Title: PG 17:1_18:2

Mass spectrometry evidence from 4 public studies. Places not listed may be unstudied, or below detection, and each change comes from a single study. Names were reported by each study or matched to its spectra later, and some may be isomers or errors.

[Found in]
left ventricle (Homo sapiens); 2 studies
liver (Mus musculus); 1 study
liver tumor (Mus musculus); 1 study

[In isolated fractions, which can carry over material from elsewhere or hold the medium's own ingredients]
skeletal muscle, mitochondria (Mus musculus); 1 study